NCU05778 – Iron-sulfur cluster assembly protein in Neurospora crassa

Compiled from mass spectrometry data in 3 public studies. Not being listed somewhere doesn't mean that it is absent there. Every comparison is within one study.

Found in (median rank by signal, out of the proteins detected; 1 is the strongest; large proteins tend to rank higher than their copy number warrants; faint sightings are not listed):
conidia; no. 820 of 3600 (1 study)
mycelium; no. 1300 of 3600 (1 study)
cultured cells; no. 1200 of 3200 (2 studies, 1100 to 1400)